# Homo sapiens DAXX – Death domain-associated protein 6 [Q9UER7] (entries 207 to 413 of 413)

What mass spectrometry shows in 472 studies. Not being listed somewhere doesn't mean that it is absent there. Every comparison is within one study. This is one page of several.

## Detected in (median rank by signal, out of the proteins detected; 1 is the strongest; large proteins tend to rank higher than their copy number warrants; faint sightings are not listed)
* HEL92.1.7 cells  rank 3800 of 5800 (1 study)
* iPSC-derived retinal pigment epithelium  rank 4300 of 7600 (1 study)
* HCCLM3 cells  rank 3800 of 5800 (1 study)
* MM6 cells  rank 3900 of 5900 (1 study)
* RS4;11 cells  rank 3900 of 5800 (1 study)
* PL-21 cells  rank 3800 of 5700 (1 study)
* medulloblastoma  rank 4300 of 7200 (1 study)
* MV4-11 cells  rank 4200 of 6700 (5 studies, 1700 to 6000)
* SW1990 cells  rank 4300 of 7000 (1 study)
* RCC4 cells  rank 4100 of 6300 (1 study)
* DLD-1 cells  rank 4900 of 8900 (3 studies, 4000 to 6000)
* LNCaP cells  rank 4200 of 6600 (3 studies, 2700 to 4800)
* Huh7 cells  rank 4700 of 8200 (5 studies, 3300 to 5100)
* A549-ACE2 cells  rank 4100 of 6300 (1 study)
* NB4 cells  rank 4000 of 6000 (1 study)
* MOLM-13 cells  rank 4500 of 7600 (2 studies, 3800 to 5200)
* RC-K8 cells  rank 4600 of 7800 (1 study)
* LX-2 cells  rank 4400 of 7300 (2 studies, 4400 to 4500)
* giant cell tumor of bone cells  rank 4300 of 7000 (1 study)
* SNU-C5 cells (Homo sapiens with Escherichia coli)  rank 4900 of 9100 (1 study)
* HFFF-TERT fibroblasts  rank 4300 of 6900 (2 studies, 3700 to 4900)
* iPSC-derived neural cells  rank 4700 of 8300 (1 study)
* iPSC-derived neurons  rank 4200 of 6400 (2 studies, 2700 to 5600)
* Hep3B2.1-7 cells  rank 4200 of 6600 (1 study)
* double-positive cells  rank 3900 of 5800 (1 study)
* KM12 cells  rank 4300 of 6700 (1 study)
* mobilized peripheral blood CD34+ cells  rank 4800 of 8300 (1 study)
* HFFF-TERT fibroblasts (Homo sapiens with Vaccinia virus)  rank 4400 of 6900 (2 studies, 3800 to 4900)
* EOL-1 cells  rank 4000 of 5900 (1 study)
* MEL202 R625G-DEG cells  rank 4700 of 7900 (1 study)
* PLB-985 cells  rank 4000 of 5900 (1 study)
* SNU-C5 cells  rank 4700 of 8000 (1 study)
* iPSC-derived neuronal cells  rank 4600 of 7600 (1 study)
* MRC-5 cells  rank 4100 of 5900 (1 study)
* choroid plexus organoids  rank 4200 of 6300 (1 study)
* Calu-3 cells (Homo sapiens with Severe acute respiratory syndrome coronavirus 2)  rank 4600 of 7400 (3 studies, 3100 to 4700)
* 1BR3-hTERT cells  rank 4600 of 7400 (1 study)
* cerebral organoids  rank 4500 of 7200 (4 studies, 3600 to 5100)
* A549 cells (Homo sapiens with Simian adenovirus Y25 with Severe acute respiratory syndrome coronavirus 2)  rank 4300 of 6400 (1 study)
* K029A cells  rank 4300 of 6600 (1 study)
* OCI-Ly1 cells  rank 4800 of 7900 (1 study)
* SW1463 cells  rank 5000 of 8600 (1 study)
* A549 cells  rank 4400 of 6700 (8 studies, middle half 4200 to 4700)
* OECM-1 cells  rank 4400 of 6700 (1 study)
* melanoma  rank 4600 of 7400 (2 studies, 4400 to 4900)
* SNU-423 cells  rank 4400 of 6600 (1 study)
* A549-ACE2 cells (Homo sapiens with Severe acute respiratory syndrome coronavirus 2)  rank 4300 of 6300 (1 study)
* WM239A cells  rank 4600 of 7200 (1 study)
* GP2d cells  rank 4300 of 6200 (1 study)
* JJN-3 cells  rank 5000 of 8400 (1 study)
* leukemic stem/progenitor cells  rank 4900 of 7800 (1 study)
* skin organoid epidermis  rank 4600 of 7100 (1 study)
* KM12SM cells  rank 4500 of 6700 (1 study)
* osteosarcoma cells  rank 4700 of 7100 (1 study)
* MelJuSo cells  rank 4500 of 6700 (1 study)
* lentoid bodies  rank 5200 of 8700 (1 study)
* NB1 cells  rank 5100 of 8300 (2 studies, 4200 to 6000)
* HUVEC  rank 4900 of 7700 (2 studies, 3800 to 6000)
* iPSC-derived midbrain progenitor cells  rank 4600 of 6700 (1 study)
* pancreatic tumor  rank 4900 of 7600 (1 study)
* HMy2.C1R cells  rank 5000 of 7700 (1 study)
* induced neurons  rank 5100 of 8000 (2 studies, 3600 to 6500)
* foreskin fibroblasts  rank 4800 of 7200 (1 study)
* fibroblasts  rank 4800 of 7200 (2 studies, 4600 to 5100)
* MCF7 and T47D cells  rank 4900 of 7400 (1 study)
* glioblastoma cells  rank 5400 of 8700 (2 studies, 3600 to 7100)
* ARPE-19 cells  rank 5200 of 8300 (1 study)
* NCI-H929 cells  rank 5400 of 8500 (1 study)
* HaCaT cells  rank 5500 of 9000 (2 studies, 5000 to 6100)
* ovarian tumor  rank 5600 of 8900 (1 study)
* PC-3 cells  rank 5200 of 7600 (3 studies, 4700 to 5200)
* Caco-2 cells  rank 5100 of 7400 (1 study)
* A-498 cells  rank 5200 of 7400 (1 study)
* SEM cells  rank 5500 of 8100 (1 study)
* head and neck squamous cell carcinoma tumor  rank 6000 of 9200 (1 study)
* colorectal tumor  rank 6900 of 10000 (1 study)

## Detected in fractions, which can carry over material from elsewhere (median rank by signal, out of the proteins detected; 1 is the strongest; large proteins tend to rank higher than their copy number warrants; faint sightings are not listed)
* foreskin fibroblasts, nucleus  rank 910 of 4500 (1 study)
* HEK293 cells, chromatin  rank 1100 of 4500 (1 study)

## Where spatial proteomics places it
* nucleus  NCI-H1568 cells, NCI-H1975 cells, NCI-H2009 cells, NCI-H727 cells, Flp-In 293 cells

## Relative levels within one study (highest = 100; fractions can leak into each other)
* BT-549 cells 100, HCC1954 cells 82, HCC1187 cells 82, HCC1937 cells 76, down to SK-BR-3 cells 56
* SUM149PT cells 100, BT-20 cells 79, HCC1143 cells 75, HCC38 cells 68, down to HCC1419 cells 51
* induced pluripotent stem cells 100, embryoid bodies 84, foreskin fibroblasts 39
* induced pluripotent stem cells 100, HT-29 cells 64, RKO cells 46
* induced pluripotent stem cells 100, iPSC-derived endothelial cells 24, HUVEC 20
* Hep3B cells 100, HLF cells 94, PH5CH hepatocytes 92, HLE cells 88, down to SNU-182 cells 36
* Hep3B cells 100, HLF cells 93, PH5CH cells 92, HLE cells 88, down to SNU-182 cells 36
* K562 cells 100, MOLM-16 cells 51, NOMO-1 cells 47

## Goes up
* human A375 melanoma cells; gemcitabine (20 nM, 24 h) vs untreated: 1.6× (n=3)
* human A375 melanoma cells; vemurafenib (24 h) vs untreated: 1.5× (n=3)
* crude chromatin fraction of human HEK293 cells; heat shock vs control: 3.3× (n=3)
* crude chromatin fraction of human HEK293 cells; heat shock followed by recovery vs control: 2.2× (n=3)
* human HEK293 cells; MRPS31 knockout vs wild type: 2.1× (n=4)
* human induced pluripotent stem cells 201B7 vs human dermal fibroblasts HDF1388 in culture; iPSC 201B7 vs parental dermal fibroblasts: 2.8× (n=3)
* formalin-fixed paraffin-embedded liver tissue from patients with hepatocellular carcinoma; lymphocyte-rich hepatocellular carcinoma vs adjacent normal tissue: 1.7× (n=13)
* early-stage non-small cell lung cancer tumours; large cell neuroendocrine carcinoma vs adenocarcinoma: 1.5× (n=10)
* human MCF10A cells; TGF-β1 (10 days) vs untreated: 1.4× (n=2)
* in vitro polarized macrophages derived from blood monocytes of healthy donors; M1 polarization (LPS + IFN-gamma) vs M2 polarization (IL-4 + IL-13): 2.9× (n=3)
* human PaTu-8902 pancreatic cancer cells; 500 nM brequinar (7 days) vs DMSO: 1.4× (n=3)
* human PaTu-8902 pancreatic cancer cells; 5 uM brequinar (7 days) vs DMSO: 1.6× (n=3)

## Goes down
* human A549 lung adenocarcinoma cells; dexamethasone (1 µM, 48 h) vs untreated: 1.7× (n=4)
* human A549 lung carcinoma cells; cisplatin vs dimethylformamide vehicle: 1.6× (n=5)
* human A549-ACE2 cells; SARS-CoV-2 infection (24 h) vs mock: 1.9× (n=4)
* human ASC/TERT1 adipose-derived mesenchymal stem cells carrying an empty vector; osteogenic induction for 14 days vs growth medium (day 0), mock control cells: 1.6× (n=3)
* primary B cells isolated from human peripheral blood and cultured; EBV infection (4 days) vs uninfected: 1.4× (n=3)
* primary B cells isolated from human peripheral blood and cultured; EBV infection (7 days) vs uninfected: 1.6× (n=3)
* primary B cells isolated from human peripheral blood and cultured; EBV infection (14 days) vs uninfected: 1.7× (n=3)
* primary B cells isolated from human peripheral blood and cultured; EBV infection (28 days) vs uninfected: 2× (n=3)
* human CD4+ T cells infected in vitro with wild-type HIV-1; tazemetostat vs DMSO, wild-type HIV-1 infection: 1.5× (n=6)
* 10-week cortical organoids differentiated from human induced pluripotent stem cells vs human induced pluripotent stem cells (UCLiOO017-A-1 line); cortical organoids (IDMA medium) vs undifferentiated iPSCs: 7.4× (n=3)
* 10-week cortical organoids differentiated from human induced pluripotent stem cells vs human induced pluripotent stem cells (UCLiOO017-A-1 line); cortical organoids (BrainPhys medium) vs undifferentiated iPSCs: 6.5× (n=3)
* embryoid bodies differentiated from human HS980 embryonic stem cells vs human HS980 embryonic stem cells; embryoid body differentiation vs undifferentiated stem cells: 1.5× (n=3)
* patient-derived GNS166 glioma stem cells cultured as adherent neural stem cell cultures; 5 µM FRB44 vs untreated: 1.5× (n=4)
* human HCC827 lung adenocarcinoma cells; gefitinib-resistant HCC827/GR vs parental HCC827: 1.7× (n=3)
* human HCT116 colorectal cancer cells; CSC-enriched spheroids in serum-free 3D culture vs adherent parental cells in serum-containing medium: 2.9× (n=3)
* human HEK293T cells; MG132 vs DMSO in cysteine-free medium: 1.9× (n=4)
* human HFF-1 foreskin fibroblasts; HCMV infection (48 h) vs mock, in wild-type cells: 2.1× (n=4)
* human HL-60 acute myeloid leukemia cells; venetoclax-azacitidine resistant subline vs parental: 4.4× (n=4)
* proliferative early-passage human IMR90 lung fibroblasts; Inflachromene (5 days) vs untreated: 1.7× (n=3)
* induced hepatocytes differentiated from human iPSCs in culture vs human induced pluripotent stem cells; induced hepatocytes vs iPSCs, both control: 2.4× (n=5)
* human hiPSC-derived Ngn2-induced neurons vs human hiPSCs; Ngn2-induced neurons (18 days) vs hiPSCs: 8.1× (n=2)
* H9 human embryonic stem cells differentiating into induced neurons by NGN2 induction; day 1 vs day 0 of neuronal differentiation: 1.5× (n=2)
* H9 human embryonic stem cells differentiating into induced neurons by NGN2 induction; day 2 vs day 0 of neuronal differentiation: 1.8× (n=2)
* H9 human embryonic stem cells differentiating into induced neurons by NGN2 induction; day 4 vs day 0 of neuronal differentiation: 2.6× (n=2)
* H9 human embryonic stem cells differentiating into induced neurons by NGN2 induction; day 6 vs day 0 of neuronal differentiation: 2.8× (n=2); this study has 3 more such comparisons
* human iPSC-derived cells carrying doxycycline-inducible NGN2, cultured feeder-free; day 7 of neuronal induction vs undifferentiated iPSCs: 2.1× (n=3)
* human iPSC-derived cells carrying doxycycline-inducible NGN2, cultured feeder-free; day 14 of neuronal induction vs undifferentiated iPSCs: 1.9× (n=3)
* human iPSC-derived cardiomyocytes; day 60 vs day 5 of maturation, cTnC D65A mutant: 19× (n=3)
* human iPSC-derived endothelial cells vs human induced pluripotent stem cells; iPSC-derived endothelial cells (day 21) vs undifferentiated iPSCs: 3.3× (n=3)
* human induced pluripotent stem cells differentiated into keratinocytes in culture; day 17 of differentiation vs day 0: 1.8× (n=5)
* human KOLF2.1J iPSCs differentiated into neurons in culture; day 3 of neuronal differentiation vs undifferentiated iPSCs: 1.8× (n=5)
* human KOLF2.1J iPSCs differentiated into neurons in culture; day 7 of neuronal differentiation vs undifferentiated iPSCs: 1.8× (n=5)
* human KOLF2.1J iPSCs differentiated into neurons in culture; day 10 of neuronal differentiation vs undifferentiated iPSCs: 3.7× (n=5)
* human Ff-I01 iPSCs differentiated into hepatocyte-like cells in 2D culture; day 4 of differentiation vs day 0 iPSCs: 1.4× (n=2)
* human Ff-I01 iPSCs differentiated into hepatocyte-like cells in 2D culture; day 11 of differentiation vs day 0 iPSCs: 1.5× (n=3)
* human Ff-I01 iPSCs differentiated into hepatocyte-like cells in 2D culture; day 13 of differentiation vs day 0 iPSCs: 2.4× (n=3)
* human Ff-I01 iPSCs differentiated into hepatocyte-like cells in 2D culture; day 17 of differentiation vs day 0 iPSCs: 3.6× (n=2)
* human Ff-I01 iPSCs differentiated into hepatocyte-like cells in 2D culture; day 21 of differentiation vs day 0 iPSCs: 3.8× (n=3)
* NP-40-soluble proteins of human K562 cells; heat shock (0 h recovery) vs mock shock: 2.5× (n=3)
* NP-40-soluble proteins of human K562 cells; heat shock (1 h recovery) vs mock shock: 1.8× (n=3)
* NP-40-soluble proteins of human K562 cells; heat shock (2 h recovery) vs mock shock: 1.5× (n=3)
* lysosomes isolated by Lyso-IP from human K562 CRISPRi cells (total lysosomal extract); ATP6V1E1 knockdown vs non-targeting control: 1.7× (n=3)
* immortalized human KM155C25 skeletal muscle satellite cells; differentiation day 3 (72 h) vs proliferating myoblasts (day -1): 1.4× (n=3)
* immortalized human KM155C25 skeletal muscle satellite cells; differentiation day 4 (96 h) vs proliferating myoblasts (day -1): 1.3× (n=3)
* liver tissue from patients with hepatocellular carcinoma; hepatocellular carcinoma tumor vs adjacent non-tumor tissue: 8.2× (n=124)
* human MCF7 breast cancer cells; STARD7 shRNA knockdown vs control shRNA: 1.7× (n=3)
* human MCF7 breast cancer cells; long-term estrogen-deprived (LTED) cells in their own estrogen-free medium vs parental cells in normal medium: 1.7× (n=3)
* human MCF7 breast cancer cells; long-term estrogen deprivation vs parental regular medium: 1.8× (n=3)
* human MDA-MB-231 breast cancer cells; palbociclib (7 days) vs DMSO, in serum-containing medium: 1.6× (n=2)
* human MDA-MB-231 breast cancer cells; palbociclib (7 days) vs DMSO, serum-free medium for the last 24 h: 1.5× (n=3)
* human MHH-ES-1 Ewing sarcoma cells with doxycycline-inducible EWSR1-FLI1 shRNA; doxycycline-induced EWSR1-FLI1 knockdown vs untreated: 1.7× (n=3)
* human MO3.13 oligodendroglial cell line; PMA vs untreated: 1.7× (n=3)
* human MOLM-14 acute myeloid leukemia cells; crenolanib plus HPI-1 combination vs DMSO control: 1.3× (n=3)
* pancreatic cells differentiated in vitro from human embryonic stem cell line HUES8; day 59 duct-like organoids vs day 13 pancreatic progenitors: 1.4× (n=3)
* human ReNcell neural stem cells differentiated into neurons; day 3 vs day 0 of neuronal induction, 2D culture: 1.6× (n=2)
* human ReNcell neural stem cells differentiated into neurons; day 8 vs day 0 of neuronal induction, 2D culture: 2.2× (n=2)
* human ReNcell neural stem cells differentiated into neurons; day 18 vs day 0 of neuronal induction, 2D culture: 2× (n=2)
* human ReNcell neural stem cells differentiated into neurons; day 3 vs day 0 of neuronal induction, 3D culture: 1.5× (n=2)
* human ReNcell neural stem cells differentiated into neurons; day 8 vs day 0 of neuronal induction, 3D culture: 1.4× (n=2)
* human THP-1 cells; Semliki Forest virus infection vs mock: 2.5× (n=4)
* human naive pluripotent stem cells differentiated in 2D culture toward trophectoderm; 2% DMSO vs N2B27 medium without DMSO: 1.8×

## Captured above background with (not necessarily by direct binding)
* BioID streptavidin pull-downs of BirA*-GR from human Flp-In T-REx 293 cells vs streptavidin pull-downs of BirA* control from human Flp-In T-REx 293 cells; BirA*-GR pull-down vs BirA* alone, both vehicle-treated: quantified only in GR vehicle (n=2)
* human HEK293T cells, nucleus proximity-labeling samples; BmTyr with Cu labeling vs untransfected: quantified only in BmTyr Cu (n=3)
* Strep-tag pull-downs from human HEK293T cell lysate with recombinant H1.2 bait vs Strep-tag pull-downs from human HEK293T cell lysate with no bait protein; H1.2 pull-down vs beads only: quantified only in H1.2 wild-type (n=3)
* XO44 kinase-probe pull-downs from human HEK293T cells; XO44 probe vs no probe: quantified only in probe only (n=2)
* streptavidin pull-downs of APEX2-biotinylated proteins from human HEK293T cells; lysosomal APEX2 (LAMP1) vs cytosolic APEX2 (NES): 5.1× (n=3)
* streptavidin pull-downs of APEX2-biotinylated proteins from human HEK293T cells; late endosome/lysosome APEX2 (LAMTOR1) vs cytosolic APEX2 (NES): 2.2× (n=3)
* anti-FLAG pull-downs from human HEK293T cells; FLAG-SpCas9 wild type pull-down vs FLAG empty vector: quantified only in Cas9 WT (n=3)
* streptavidin pull-downs of biotinylated proteins from live human HEK293T cells expressing APEX2 constructs; APEX2-lamin A fusion vs free APEX2: quantified only in APEX2-lamin (n=4)
* anti-GFP pull-downs from human K562 cells; GFP-USP7 pull-down vs GFP alone: quantified only in GFP-USP7 (n=3)
* streptavidin pull-downs from human U2OS cell lines stably expressing TurboID constructs; TurboID-PML wild type vs TurboID alone: quantified only in PML WT (n=3)
* streptavidin pull-downs from human U2OS cell lines stably expressing TurboID constructs; TurboID-PML 3MAS mutant vs TurboID alone: quantified only in PML 3MAS (n=3)
* streptavidin pull-downs from human U2OS cell lines stably expressing TurboID constructs; TurboID-PML wild type vs TurboID alone, both with arsenic trioxide: quantified only in PML WT ATO (n=3)
* RIME chromatin pull-downs from human VCaP cells; SUMO2/3 pull-down vs IgG control pull-down, vehicle-treated: 12× (n=3)

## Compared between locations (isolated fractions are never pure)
* Homo sapiens CD4+ T cells; nucleus vs cytosol, resting cells: 4× higher (n=3)
* Homo sapiens; fibroblasts vs iPSCs: 2.5× lower (n=3)
* Homo sapiens; foreskin fibroblasts vs H9 embryonic stem cells: 1.7× lower (n=3)
* Homo sapiens; foreskin fibroblasts vs HS980 embryonic stem cells: 1.5× lower (n=3)
* Homo sapiens HEK293F cells; nuclear fraction vs cytoplasmic fraction: 4.2× higher (n=4)
* Homo sapiens; HT-29 cells vs iPSCs: 1.6× lower (n=3)
* Homo sapiens; HUVECs vs iPSCs: 3.5× lower (n=3)
* Homo sapiens; RKO cells vs iPSCs: 2.2× lower (n=3)

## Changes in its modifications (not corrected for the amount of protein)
* K243 acetylation (Q9UER7): human HAP1 cells; HDAC3 knockout with catalytically inactive HDAC3 vs wild type: 1.5× higher (n=3)
* K60 acetylation (Q9UER7): human HAP1 cells; MS-275 (3 µM, 24 h) vs untreated: 1.4× lower (n=3)
* K60 acetylation (Q9UER7): human HAP1 cells; HDAC3 knockout with catalytically inactive HDAC3 vs wild type: 1.5× higher (n=3)
* S178 phosphorylation (Q9UER7): human A549-ACE2 cells; SARS-CoV-2 infection (24 h) vs mock: 2× lower (n=3)
* S178 phosphorylation (Q9UER7): human HCT116 cells; Salmonella infection (2 h) vs uninfected: 2.1× lower (n=3)
* S495 phosphorylation (Q9UER7): human ML-1 cells; 10% serum (10 min) vs untreated: 1.7× lower (n=4)
* S495 phosphorylation (Q9UER7): human OVCAR5 ovarian cancer cells; cisplatin for 24 h vs untreated, V5 control cells: 1.8× lower (n=4)
* S647 phosphorylation (Q9UER7): human HaCaT cells; 10% serum (10 min) vs untreated: 5.7× higher (n=4)
* S647 phosphorylation (Q9UER7): human PANC-1 pancreatic carcinoma cells; vvDD-IL2 vaccinia virus infection vs mock: 1.3× lower (n=4)
* S654 phosphorylation (Q9UER7): human PANC-1 pancreatic carcinoma cells; vvDD-IL2 vaccinia virus infection vs mock: 1.7× higher (n=4)
* S654 phosphorylation (Q9UER7): human SW837 colorectal cancer cells; MRTX1257 (72 h) vs DMSO: 1.4× higher (n=4)
* S668 phosphorylation (Q9UER7): human cardiac myocytes (HCM) in culture; 10% serum (10 min) vs untreated: 7× lower (n=4)
* S668 phosphorylation (Q9UER7): human DLD-1 cells; 10% serum (10 min) vs untreated: 3.9× lower (n=4)
* S668 phosphorylation (Q9UER7): human HaCaT cells; 10% serum (10 min) vs untreated: 6.2× lower (n=4)
* S668 phosphorylation (Q9UER7): human MIA PaCa-2 cells; 10% serum (10 min) vs untreated: 3.9× lower (n=4)
* S668 phosphorylation (Q9UER7): human ML-1 cells; 10% serum (10 min) vs untreated: 12× lower (n=4)
* S671 phosphorylation (Q9UER7): human cardiac myocytes (HCM) in culture; 10% serum (10 min) vs untreated: 2× lower (n=4)
* S671 phosphorylation (Q9UER7): human RPE-1 retinal pigment epithelial cells; DYRK1A(WT)-SFB overexpression vs parental: 1.5× lower (n=4)
* S671 phosphorylation (Q9UER7): human RPE-1 retinal pigment epithelial cells; kinase-dead DYRK1A(K188R)-SFB vs wild-type DYRK1A-SFB overexpression: 1.5× higher (n=4)
* S671 phosphorylation (Q9UER7): differentiated human SGBS adipocytes at day 12 vs human SGBS preadipocytes; differentiated adipocytes (solvent) vs preadipocytes: 4.6× lower (n=4)
* S675 phosphorylation (Q9UER7): human MIA PaCa-2 cells; 10% serum (10 min) vs untreated: 7.7× higher (n=4)
* S688 phosphorylation (Q9UER7): differentiated human SGBS adipocytes at day 12 vs human SGBS preadipocytes; differentiated adipocytes (solvent) vs preadipocytes: 1.6× lower (n=4)
* S702 phosphorylation (Q9UER7): human cardiac myocytes (HCM) in culture; 10% serum (10 min) vs untreated: 2× lower (n=4)
* S702 phosphorylation (Q9UER7): human HaCaT cells; 10% serum (10 min) vs untreated: 3.3× lower (n=4)
* S702 phosphorylation (Q9UER7): human U2OS osteosarcoma cells; ionizing irradiation vs untreated, RNA-Bee lysis: 3.3× lower (n=3)
* S737 and/or S739 phosphorylation (Q9UER7): human Jurkat T cells; activation for 6 h vs unstimulated: 1.6× higher (n=3)